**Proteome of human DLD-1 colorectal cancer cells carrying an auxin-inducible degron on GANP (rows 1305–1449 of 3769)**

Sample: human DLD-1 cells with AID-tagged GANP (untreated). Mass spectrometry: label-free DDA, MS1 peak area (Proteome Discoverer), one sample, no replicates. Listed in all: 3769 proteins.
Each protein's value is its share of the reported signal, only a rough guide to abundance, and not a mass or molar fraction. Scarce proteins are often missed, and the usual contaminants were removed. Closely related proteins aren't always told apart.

| rank | gene name | name | amount (ppm) |
| --- | --- | --- | --- |
| 1305 | CELF1 | CUGBP Elav-like family member 1 | 78 |
| 1306 | EIF4E | Eukaryotic translation initiation factor 4E | 78 |
| 1307 | PDCD11 | Protein RRP5 homolog | 78 |
| 1308 | CNOT1 | CCR4-NOT transcription complex subunit 1 | 78 |
| 1309 | ZNF207 | BUB3-interacting and GLEBS motif-containing protein ZNF207 | 78 |
| 1310 | UBTF | Nucleolar transcription factor 1 | 78 |
| 1311 | WDR43 | WD repeat-containing protein 43 | 78 |
| 1312 | MCCC2 | Methylcrotonoyl-CoA carboxylase beta chain, mitochondrial | 78 |
| 1313 | CPSF7 | Cleavage and polyadenylation specificity factor subunit 7 | 77 |
| 1314 | NDUFAB1 | Acyl carrier protein, mitochondrial | 77 |
| 1315 | ALG5 | Dolichyl-phosphate beta-glucosyltransferase | 77 |
| 1316 | ALDH3A1 | Aldehyde dehydrogenase, dimeric NADP-preferring | 77 |
| 1317 | ACTBL2 | Beta-actin-like protein 2 | 77 |
| 1318 | ATOX1 | Copper transport protein ATOX1 | 76 |
| 1319 | ARL6IP1 | ADP-ribosylation factor-like protein 6-interacting protein 1 | 76 |
| 1320 | CCDC124 | Coiled-coil domain-containing protein 124 | 76 |
| 1321 | TMEM109 | Voltage-gated monoatomic cation channel TMEM109 | 76 |
| 1322 | LSM5 | U6 snRNA-associated Sm-like protein LSm5 | 76 |
| 1323 | TFR2 | Transferrin receptor protein 2 | 76 |
| 1324 | ATP13A1 | Endoplasmic reticulum transmembrane helix translocase | 76 |
| 1325 | LRRFIP1 | Leucine-rich repeat flightless-interacting protein 1 | 76 |
| 1326 | GSS | Glutathione synthetase | 76 |
| 1327 | NCLN | BOS complex subunit NCLN | 75 |
| 1328 | RHOG | Rho-related GTP-binding protein RhoG | 75 |
| 1329 | NDUFS6 | NADH dehydrogenase [ubiquinone] iron-sulfur protein 6, mitochondrial | 75 |
| 1330 | ATP5PF | ATP synthase peripheral stalk subunit F6, mitochondrial | 75 |
| 1331 | HSPBP1 | Hsp70-binding protein 1 | 75 |
| 1332 | SELENBP1 | Methanethiol oxidase | 75 |
| 1333 | DNM2 | Dynamin-2 | 74 |
| 1334 | SNRPB2 | U2 small nuclear ribonucleoprotein B'' | 74 |
| 1335 | IL18 | Interleukin-18 | 74 |
| 1336 | MYH10 | Myosin-10 | 74 |
| 1337 | PBK | Lymphokine-activated killer T-cell-originated protein kinase | 73 |
| 1338 | PPP1R12A | Protein phosphatase 1 regulatory subunit 12A | 73 |
| 1339 | CIAPIN1 | Anamorsin | 73 |
| 1340 | PPP1R14B | Protein phosphatase 1 regulatory subunit 14B | 73 |
| 1341 | PREP | Prolyl endopeptidase | 73 |
| 1342 | PFN2 | Profilin-2 | 73 |
| 1343 | PPP1CA | Serine/threonine-protein phosphatase PP1-alpha catalytic subunit | 73 |
| 1344 | GPS1 | COP9 signalosome complex subunit 1 | 73 |
| 1345 | CLTB | Clathrin light chain B | 72 |
| 1346 | BCAS2 | Pre-mRNA-splicing factor SPF27 | 72 |
| 1347 | ZW10 | Centromere/kinetochore protein zw10 homolog | 72 |
| 1348 | GGCT | Gamma-glutamylcyclotransferase | 72 |
| 1349 | NDUFA10 | NADH dehydrogenase [ubiquinone] 1 alpha subcomplex subunit 10, mitochondrial | 72 |
| 1350 | TMED2 | Transmembrane emp24 domain-containing protein 2 | 72 |
| 1351 | RRS1 | Ribosome biogenesis regulatory protein homolog | 72 |
| 1352 | LSM12 | Protein LSM12 | 72 |
| 1353 | RBM12 | RNA-binding protein 12 | 72 |
| 1354 | SNX6 | Sorting nexin-6 | 72 |
| 1355 | NCOA5 | Nuclear receptor coactivator 5 | 71 |
| 1356 | SAE1 | SUMO-activating enzyme subunit 1 | 71 |
| 1357 | NUP133 | Nuclear pore complex protein Nup133 | 71 |
| 1358 | ANP32CP | Putative uncharacterized protein ANP32CP | 71 |
| 1359 | HNRNPLL | Heterogeneous nuclear ribonucleoprotein L-like | 71 |
| 1360 | HP1BP3 | Heterochromatin protein 1-binding protein 3 | 71 |
| 1361 | OSBP | Oxysterol-binding protein 1 | 71 |
| 1362 | TOMM6 | Mitochondrial import receptor subunit TOM6 homolog | 71 |
| 1363 | LIG3 | DNA ligase 3 | 70 |
| 1364 | NIT2 | Omega-amidase NIT2 | 70 |
| 1365 | THUMPD1 | THUMP domain-containing protein 1 | 70 |
| 1366 | RPS26 | Small ribosomal subunit protein eS26 | 70 |
| 1367 | DNTTIP2 | Deoxynucleotidyltransferase terminal-interacting protein 2 | 70 |
| 1368 | GFUS | GDP-L-fucose synthase | 70 |
| 1369 | SMARCE1 | SWI/SNF-related matrix-associated actin-dependent regulator of chromatin subfamily E member 1 | 69 |
| 1370 | COX7A2 | Cytochrome c oxidase subunit 7A2, mitochondrial | 69 |
| 1371 | POLR2E | DNA-directed RNA polymerases I, II, and III subunit RPABC1 | 69 |
| 1372 | MAT2B | Methionine adenosyltransferase 2 subunit beta | 69 |
| 1373 | MTDH | Protein LYRIC | 69 |
| 1374 | SF3B4 | Splicing factor 3B subunit 4 | 69 |
| 1375 | HEBP1 | Heme-binding protein 1 | 69 |
| 1376 | ST13 | Hsc70-interacting protein | 69 |
| 1377 | MCTS1 | Malignant T-cell-amplified sequence 1 | 69 |
| 1378 | PTPA | Serine/threonine-protein phosphatase 2A activator | 69 |
| 1379 | CBR1 | Carbonyl reductase [NADPH] 1 | 69 |
| 1380 | COPS8 | COP9 signalosome complex subunit 8 | 68 |
| 1381 | BOLA2 | BolA-like protein 2 | 68 |
| 1382 | GIPC1 | PDZ domain-containing protein GIPC1 | 68 |
| 1383 | CTNNBL1 | Beta-catenin-like protein 1 | 68 |
| 1384 | ARF1 | ADP-ribosylation factor 1 | 68 |
| 1385 | DHCR24 | Delta(24)-sterol reductase | 68 |
| 1386 | PELP1 | Proline-, glutamic acid- and leucine-rich protein 1 | 68 |
| 1387 | UBXN1 | UBX domain-containing protein 1 | 68 |
| 1388 | DHRS7 | Dehydrogenase/reductase SDR family member 7 | 67 |
| 1389 | DNAJC10 | DnaJ homolog subfamily C member 10 | 67 |
| 1390 | SLC25A22 | Mitochondrial glutamate carrier 1 | 67 |
| 1391 | ARPC5L | Actin-related protein 2/3 complex subunit 5-like protein | 67 |
| 1392 | PPP5C | Serine/threonine-protein phosphatase 5 | 67 |
| 1393 | BYSL | Bystin | 67 |
| 1394 | IGF2BP3 | Insulin-like growth factor 2 mRNA-binding protein 3 | 66 |
| 1395 | NDUFA6 | NADH dehydrogenase [ubiquinone] 1 alpha subcomplex subunit 6 | 66 |
| 1396 | CYRIB | CYFIP-related Rac1 interactor B | 66 |
| 1397 | CSNK2A2 | Casein kinase II subunit alpha' | 66 |
| 1398 | SAMHD1 | Deoxynucleoside triphosphate triphosphohydrolase SAMHD1 | 66 |
| 1399 | SCRN1 | Secernin-1 | 66 |
| 1400 | CSNK1A1 | Casein kinase I isoform alpha | 66 |
| 1401 | SLC25A4 | ADP/ATP translocase 1 | 66 |
| 1402 | H1-0 | Histone H1.0 | 65 |
| 1403 | WDR3 | WD repeat-containing protein 3 | 65 |
| 1404 | CPSF6 | Cleavage and polyadenylation specificity factor subunit 6 | 65 |
| 1405 | SDF4 | 45 kDa calcium-binding protein | 65 |
| 1406 | SUMF2 | Inactive C-alpha-formylglycine-generating enzyme 2 | 65 |
| 1407 | RBM17 | Splicing factor 45 | 65 |
| 1408 | MPST | 3-mercaptopyruvate sulfurtransferase | 65 |
| 1409 | PPIH | Peptidyl-prolyl cis-trans isomerase H | 65 |
| 1410 | TIA1 | Cytotoxic granule associated RNA binding protein TIA1 | 65 |
| 1411 | GNG5 | Guanine nucleotide-binding protein G(I)/G(S)/G(O) subunit gamma-5 | 65 |
| 1412 | COASY | Bifunctional coenzyme A synthase | 64 |
| 1413 | RBM10 | RNA-binding protein 10 | 64 |
| 1414 | UTP4 | U3 small nucleolar RNA-associated protein 4 homolog | 64 |
| 1415 | USP7 | Ubiquitin carboxyl-terminal hydrolase 7 | 64 |
| 1416 | EHD1 | EH domain-containing protein 1 | 64 |
| 1417 | ECHDC1 | Ethylmalonyl-CoA decarboxylase | 64 |
| 1418 | RPRD1B | Regulation of nuclear pre-mRNA domain-containing protein 1B | 64 |
| 1419 | UBA5 | Ubiquitin-like modifier-activating enzyme 5 | 64 |
| 1420 | SYNGR2 | Synaptogyrin-2 | 64 |
| 1421 | IPO9 | Importin-9 | 64 |
| 1422 | COPS6 | COP9 signalosome complex subunit 6 | 64 |
| 1423 | PFKM | ATP-dependent 6-phosphofructokinase, muscle type | 64 |
| 1424 | NCEH1 | Neutral cholesterol ester hydrolase 1 | 64 |
| 1425 | GLG1 | Golgi apparatus protein 1 | 63 |
| 1426 | UCHL3 | Ubiquitin carboxyl-terminal hydrolase isozyme L3 | 63 |
| 1427 | SDCBP | Syntenin-1 | 63 |
| 1428 | ENOPH1 | Enolase-phosphatase E1 | 63 |
| 1429 | GOLGB1 | Golgin subfamily B member 1 | 63 |
| 1430 | SRI | Sorcin | 63 |
| 1431 | RAB8A | Ras-related protein Rab-8A | 63 |
| 1432 | MGST3 | Glutathione S-transferase 3, mitochondrial | 63 |
| 1433 | GHITM | Growth hormone-inducible transmembrane protein | 63 |
| 1434 | SUCLG2 | Succinate--CoA ligase [GDP-forming] subunit beta, mitochondrial | 62 |
| 1435 | SQOR | Sulfide:quinone oxidoreductase, mitochondrial | 62 |
| 1436 | SMAP | Small acidic protein | 62 |
| 1437 | DFFA | DNA fragmentation factor subunit alpha | 62 |
| 1438 | SEC13 | Protein SEC13 homolog | 62 |
| 1439 | AASDHPPT | L-aminoadipate-semialdehyde dehydrogenase-phosphopantetheinyl transferase | 62 |
| 1440 | FLOT1 | Flotillin-1 | 62 |
| 1441 | PACSIN2 | Protein kinase C and casein kinase substrate in neurons protein 2 | 62 |
| 1442 | FAM120A | Constitutive coactivator of PPAR-gamma-like protein 1 | 62 |
| 1443 | HBS1L | HBS1-like protein | 62 |
| 1444 | AHCYL1 | S-adenosylhomocysteine hydrolase-like protein 1 | 62 |
| 1445 | REXO2 | Oligoribonuclease, mitochondrial | 62 |
| 1446 | MRPS9 | Small ribosomal subunit protein uS9m | 62 |
| 1447 | NEK9 | Serine/threonine-protein kinase Nek9 | 62 |
| 1448 | PHF5A | PHD finger-like domain-containing protein 5A | 62 |
| 1449 | EXOSC5 | Exosome complex component RRP46 | 62 |